Blood serum proteome of pair-bonded male California mice (Peromyscus californicus) (1 to 120 of 241)

The California mouse is a monogamous rodent in which males and females form lasting pair bonds. Serum was taken from older adult males that had lived with a female partner for about a year and were still paired at collection. These animals are the bonded reference group in a study of how losing a partner alters circulating proteins. Proteins were identified against the protein database of the closely related North American deer mouse, Peromyscus maniculatus.

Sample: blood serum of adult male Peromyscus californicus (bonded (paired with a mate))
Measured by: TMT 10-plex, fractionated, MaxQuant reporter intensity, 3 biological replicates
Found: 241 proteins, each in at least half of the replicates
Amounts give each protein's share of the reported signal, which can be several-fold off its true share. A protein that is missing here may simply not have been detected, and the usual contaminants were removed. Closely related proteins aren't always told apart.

Gene name	Protein	Abundance (ppm)
Alb	serum albumin	140000
LOC102922186	pregnancy zone protein-like isoform X1	52000
LOC102916574	serum albumin-like	50000
C3	C3-beta-c	50000
LOC102929108	murinoglobulin-2-like	41000
LOC102924626	serotransferrin	35000
Apoa1	Apolipoprotein A-I	29000
Plg	Plasminogen	24000
Apob	apolipoprotein B-100	24000
Cp	ceruloplasmin isoform X3	22000
LOC102920593	murinoglobulin-1-like	21000
Apoa4	apolipoprotein A-IV	19000
C5	complement C5	19000
Hpx	Hemopexin	18000
LOC102920046	uncharacterized protein LOC102920046	15000
C4a	C4a anaphylatoxin	13000
Fn1	Fibronectin	13000
Itih1	inter-alpha-trypsin inhibitor heavy chain H1 isoform X1	13000
Cfb	C3/C5 convertase	12000
Gc	Gc-globulin	12000
Itih2	inter-alpha-trypsin inhibitor heavy chain H2	12000
Gsn	Actin-depolymerizing factor	11000
Itih4	inter-alpha-trypsin inhibitor heavy chain H4 isoform X2	9500
LOC102924946	inhibitor of carbonic anhydrase isoform X2	9000
Serpinc1	antithrombin-III	8600
F2	Prothrombin	7700
Itih3	inter-alpha-trypsin inhibitor heavy chain H3 isoform X2	7400
Cfi	complement factor I isoform X1	7000
Thbs1	thrombospondin-1	6900
C6	Complement component C6	6700
Fetub	fetuin-B	6300
Klkb1	plasma kallikrein	6200
Clu	Clusterin	6100
Apoc3	Apolipoprotein C-III	5900
LOC107399335	murinoglobulin-2-like	5700
LOC102923082	complement factor H-like	5400
LOC102912709	alpha-1-antitrypsin	4700
Serpinf2	alpha-2-antiplasmin isoform X3	4500
Gpld1	Glycosyl-phosphatidylinositol-specific phospholipase D	4400
Apoe	apolipoprotein E	4400
Ahsg	Alpha-2-HS-glycoprotein	4400
LOC102916072	mannose-binding protein A-like	4400
Apoh	Apolipoprotein H	3900
Rbp4	Retinol-binding protein	3800
Serping1	plasma protease C1 inhibitor isoform X1	3700
LOC102919463	complement factor H-like	3600
C9	Complement component C9	3500
LOC102910862	C3-beta-c	3500
C8b	Complement component 8 subunit beta	3400
Tln1	talin-1 isoform X2	3300
Vtn	vitronectin	3300
LOC102905923	Carboxylic ester hydrolase	3000
Pon1	Paraoxonase	3000
LOC102913659	Serum amyloid A protein	3000
F5	coagulation factor V isoform X3	3000
Serpind1	heparin cofactor 2	2900
LOC102923817	alpha-1-acid glycoprotein-like	2900
Kng1	kininogen-1 isoform X3	2800
Ttr	Transthyretin	2700
Serpina6	corticosteroid-binding globulin	2500
Afm	afamin	2500
C7	complement component C7	2400
Hgfac	hepatocyte growth factor activator isoform X2	2400
Serpina4	kallistatin	2200
HBB-a	Beta-globin subunit	2100
F10	coagulation factor X	2100
Tmsb4x	Thymosin beta	2000
Pros1	Vitamin K-dependent protein S	2000
Cfp	properdin isoform X2	2000
Serpinf1	pigment epithelium-derived factor	2000
Egfr	Receptor protein-tyrosine kinase	1900
LOC102915717	serine protease inhibitor A3G-like	1900
F13a1	coagulation factor XIII A chain	1800
Serpina10	protein Z-dependent protease inhibitor isoform X1	1800
Azgp1	zinc-alpha-2-glycoprotein	1700
LOC102918459	complement factor H-like	1700
Vcam1	vascular cell adhesion protein 1	1700
Flna	filamin-A isoform X2	1600
Cpb2	carboxypeptidase B2	1600
Aldob	Fructose-bisphosphate aldolase	1600
Lap3	Cysteinylglycine-S-conjugate dipeptidase	1600
LOC102923238	complement C5-like isoform X3	1600
Jchain	immunoglobulin J chain	1600
Lum	Lumican	1500
LOC102915118	platelet factor 4	1500
LOC102922692	Alpha-1-microglobulin	1500
Postn	periostin isoform X4	1500
F12	coagulation factor XII isoform X1	1500
Cpn1	carboxypeptidase N catalytic chain	1500
Hp	Haptoglobin	1500
Vcl	Metavinculin	1500
LOC102915780	L-lactate dehydrogenase	1400
LOC102909039	platelet glycoprotein Ib alpha chain-like	1400
Clec3b	tetranectin	1400
Pkm	Pyruvate kinase	1300
Aldoa	Fructose-bisphosphate aldolase	1300
Psma1	Proteasome subunit alpha type	1300
LOC102925270	complement component C8 gamma chain isoform X4	1300
C8a	complement component C8 alpha chain isoform X2	1300
LOC102917133	serine protease inhibitor A3N-like isoform X2	1300
Man1a1	alpha-1,2-Mannosidase	1300
Psap	prosaposin isoform X4	1300
F13b	coagulation factor XIII B chain isoform X4	1300
Ecm1	extracellular matrix protein 1 isoform X4	1200
LOC102917436	serine protease inhibitor A3N-like isoform X2	1200
Myh9	myosin-9	1200
Habp2	hyaluronan-binding protein 2 isoform X3	1200
Psma7	Proteasome subunit alpha type	1200
Hspa5	78 kDa glucose-regulated protein	1200
Sepp1	Selenoprotein P	1100
Agt	Angiotensin 1-10	1100
Il1rap	interleukin-1 receptor accessory protein isoform X4	1100
Smpd1	Sphingomyelin phosphodiesterase	1100
Apom	Apolipoprotein M	1100
Igfals	insulin-like growth factor-binding protein complex acid labile subunit	1100
Psma3	Proteasome subunit alpha type	1100
C1s	complement C1s subcomponent	1100
Pglyrp2	N-acetylmuramoyl-L-alanine amidase	1000
Masp1	mannan-binding lectin serine protease 1 isoform X2	1000
Cndp1	beta-Ala-His dipeptidase	1000

Classic liver-derived plasma proteins dominate the top of the list: albumin, the large protease inhibitors pregnancy zone protein and murinoglobulins, complement C3 and C5, serotransferrin and apolipoproteins A-I, A-IV and B-100. Filamin-A is also detected, most likely from platelets released during clotting and serum preparation. Many entries carry provisional 'LOC' names because they were assigned from a related species' predicted gene models. The percentages are shares of the total protein signal in the sample, not absolute amounts.